## Schizosaccharomyces pombe rpl35a Large ribosomal subunit protein eL33B [Q9USG6]

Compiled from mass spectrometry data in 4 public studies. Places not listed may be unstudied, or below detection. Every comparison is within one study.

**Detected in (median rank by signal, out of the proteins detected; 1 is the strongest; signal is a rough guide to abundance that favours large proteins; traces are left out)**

cultured cells [no. 320 of 2400 (3 studies, 220 to 470)]

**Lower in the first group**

Schizosaccharomyces pombe whole-cell lysates; phosphate-free medium for 8 h vs before starvation: 2.3x
Schizosaccharomyces pombe whole-cell lysates; phosphate-free medium for 12 h vs before starvation: 3.1x
Schizosaccharomyces pombe whole-cell lysates; phosphate-free medium for 24 h vs before starvation: 4.7x